== Homo sapiens TSPAN7 (Tetraspanin-7) ==

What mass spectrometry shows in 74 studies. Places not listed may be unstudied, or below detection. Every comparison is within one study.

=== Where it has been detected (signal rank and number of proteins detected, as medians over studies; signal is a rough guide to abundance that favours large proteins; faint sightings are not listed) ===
- perirhinal cortex: #300 of 4900 (1 study)
- CA1 region of hippocampus: #450 of 5300 (1 study)
- entorhinal cortex: #480 of 4800 (1 study)
- frontal cortex: #810 of 4100 (3 studies, 600 to 840)
- adrenal gland: #1000 of 6300 (1 study)
- temporal cortex: #1100 of 4800 (2 studies, 680 to 1600)
- cerebral cortex: #1500 of 6200 (2 studies, 960 to 2100)
- white matter: #1700 of 6900 (1 study)
- prefrontal cortex: #1500 of 5000 (2 studies, 780 to 2200)
- hippocampus: #1500 of 4500 (4 studies, 420 to 3200)
- SK-N-BE(2)-C cells: #1600 of 4700 (1 study)
- iPSC-derived cortical neurons: #1800 of 4600 (1 study)
- iPSC-derived neurons: #2600 of 7500 (2 studies, 1400 to 3700)
- premotor cortex: #1800 of 3700 (1 study)
- pancreatic β-like cell spheroids: #1500 of 2400 (1 study)
- thoracic aorta: #2800 of 6800 (1 study)
- muscle-tendon tissue: #2000 of 3000 (1 study)
- iPSC-derived midbrain dopaminergic neurons: #3100 of 6800 (2 studies, 2000 to 4100)
- substantia nigra: #2600 of 5000 (2 studies, 2200 to 3100)
- KGN cells: #2400 of 4100 (1 study)
- BE(2)-C cells: #2300 of 3500 (1 study)
- hippocampal graft (Homo sapiens with Mus musculus): #3500 of 7600 (1 study)
- Jurkat cells: #3300 of 6700 (4 studies, 1600 to 4100)
- induced neurons: #3800 of 7800 (2 studies)
- MOLT-4 cells: #3300 of 5600 (2 studies, 2400 to 4100)
- LGG275 astrocytoma cells: #3300 of 5300 (1 study)
- retinal pigment epithelium: #3800 of 7100 (1 study)
- liver: #3300 of 4900 (1 study)
- cerebral organoids: #4500 of 7700 (2 studies, 3800 to 5200)
- HepG2 cells: #4600 of 7600 (2 studies, 2800 to 6500)
- T-REx-293 cells: #5200 of 8900 (1 study)
- SH-SY5Y cells: #4700 of 7000 (1 study)
- iPSC-derived neural cells: #5100 of 8300 (1 study)
- medulloblastoma: #4800 of 7200 (1 study)
- pancreatic neuroendocrine neoplasm: #4800 of 7000 (1 study)

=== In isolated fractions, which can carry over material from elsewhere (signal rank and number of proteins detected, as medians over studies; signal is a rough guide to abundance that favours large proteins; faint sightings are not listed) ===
- A3.01 cells, extracellular vesicles: #160 of 770 (1 study)
- Jurkat cells, extracellular vesicles: #460 of 3100 (2 studies, 230 to 690)
- Jurkat cells, SMA-resistant membranes: #350 of 1500 (1 study)
- NGP cells, plasma membrane: #700 of 5500 (1 study)
- HEK293T cells, lysosomes: #620 of 2700 (1 study)
- glomerulus, cellular fraction: #650 of 2300 (1 study)
- HEK293T cells, extracellular vesicles: #760 of 2500 (1 study)
- neuroblastoma xenograft, plasma membrane: #1100 of 4300 (1 study)
- NBL-S cells, plasma membrane: #1400 of 4800 (1 study)
- cerebral cortex, synaptoneurosomes: #1600 of 5400 (1 study)
- angular gyrus, sarkosyl-insoluble fraction: #1900 of 7500 (1 study)

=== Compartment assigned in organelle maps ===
- plasma membrane: HEK293 cells

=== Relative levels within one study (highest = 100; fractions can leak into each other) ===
- COG-LL-317 cells 100, CCRF-CEM cells 59, MOLT-4 cells 56, COG-LL-332h cells 56, down to MHH-CALL-2 cells 3
- H929 cells extracellular vesicles 100

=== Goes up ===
- term vs second trimester gestation — extracellular vesicles isolated from human amniotic fluid — 1.8-fold (n=6)
- development group (neonates and infants) vs children and adults — brain microvessels isolated from post-mortem human cortex — 1.8-fold (n=10)
- 14 days of differentiation (PBS) vs undifferentiated — human neural stem cells differentiated in culture for 14 days vs human neural stem cells in culture — quantified only in PBS (n=3)
- Ngn2-induced neurons (18 days) vs hiPSCs — human hiPSC-derived Ngn2-induced neurons vs human hiPSCs — quantified only in iN neurons (n=2)
- day 7 of neuronal differentiation vs undifferentiated iPSCs — human KOLF2.1J iPSCs differentiated into neurons in culture — quantified only in day 7 (n=5)
- day 10 of neuronal differentiation vs undifferentiated iPSCs — human KOLF2.1J iPSCs differentiated into neurons in culture — quantified only in day 10 (n=5)
- day 14 of neuronal differentiation vs undifferentiated iPSCs — human KOLF2.1J iPSCs differentiated into neurons in culture — quantified only in day 14 (n=5)
- day 21 of neuronal differentiation vs undifferentiated iPSCs — human KOLF2.1J iPSCs differentiated into neurons in culture — quantified only in day 21 (n=5)
- day 28 of neuronal differentiation vs undifferentiated iPSCs — human KOLF2.1J iPSCs differentiated into neurons in culture — quantified only in day 28 (n=5)
- day 13 of differentiation vs day 0 iPSCs — human Ff-I01 iPSCs differentiated into hepatocyte-like cells in 2D culture — 4-fold (n=3)
- day 17 of differentiation vs day 0 iPSCs — human Ff-I01 iPSCs differentiated into hepatocyte-like cells in 2D culture — 3.8-fold (n=2)
- day 21 of differentiation vs day 0 iPSCs — human Ff-I01 iPSCs differentiated into hepatocyte-like cells in 2D culture — 4.6-fold (n=3)
- differentiation time point 10 vs time point 1 — human iPSC-derived patterned motor neurons — 8.1-fold (n=2)

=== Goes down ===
- colon tumour vs non-tumour mucosa — extracellular vesicles isolated from the interstitium of human colon tissue — 6-fold (n=10)
- TGFB1 (10 ng/mL, 48 h) vs untreated — human HCCLM3 hepatocellular carcinoma cells — 2.3-fold (n=3)
- TSPAN2 overexpression vs CD63 overexpression — extracellular vesicles from human HEK-293T cells — 1.9-fold (n=3)
- LYSET knockout vs wild type — lysosomes purified from human HEK293T cells — 2.1-fold (n=3)
- PUM2 siRNA vs non-targeting siRNA — human KGN granulosa tumor cells — 2-fold (n=3)
- large cell carcinoma vs adenocarcinoma — early-stage non-small cell lung cancer tumours — 1.5-fold (n=22)
- 48 h after enzymatic dissociation vs undissociated monolayer — human induced pluripotent stem cell-derived retinal pigment epithelium monolayers — 1.9-fold (n=3)
- semantic dementia vs non-demented controls — laser-microdissected grey matter of temporal cortex from human post-mortem brain — 1.5-fold (n=22)
- TBXT-inhibiting DARPin D4 vs control DARPin E3_5, both with non-targeting sgRNA — human UM-Chor1 chordoma cells expressing Cas9 — 2.8-fold (n=3)
- TBXT-inhibiting DARPin D4 vs control DARPin E3_5, both with IGFBP3 knockout — human UM-Chor1 chordoma cells expressing Cas9 — 7.5-fold (n=3)

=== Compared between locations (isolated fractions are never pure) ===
- density fraction 8 vs fraction 1 — extracellular vesicles isolated by density gradient from postmortem brain tissue of individuals with Alzheimer's disease — 2.9-fold lower (n=5)
- isolated cerebral vessels vs bulk cortical tissue — cortical brain tissue of healthy adult humans — 2.6-fold lower (n=4)
- 100,000 g pellet vs 10,000 g pellet — extracellular vesicles from conditioned medium of human Jurkat cells — 4.8-fold higher (n=3)